ALD5 – Aldehyde dehydrogenase (NAD(P)(+)), Candida albicans

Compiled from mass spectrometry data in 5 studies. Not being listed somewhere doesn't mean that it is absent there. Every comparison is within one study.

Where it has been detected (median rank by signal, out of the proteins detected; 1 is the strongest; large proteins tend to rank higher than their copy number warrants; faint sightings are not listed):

- bone marrow-derived macrophages (Mus musculus with Candida albicans)	rank 94 of 9300 (1 study)
- cultured cells	rank 120 of 3800 (2 studies, 31 to 210)

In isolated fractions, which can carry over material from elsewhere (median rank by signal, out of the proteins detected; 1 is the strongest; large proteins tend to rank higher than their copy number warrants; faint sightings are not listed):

- cultured cells, mitochondria	rank 3 of 2000 (1 study)
- biofilm, extracellular vesicles	rank 20 of 400 (1 study)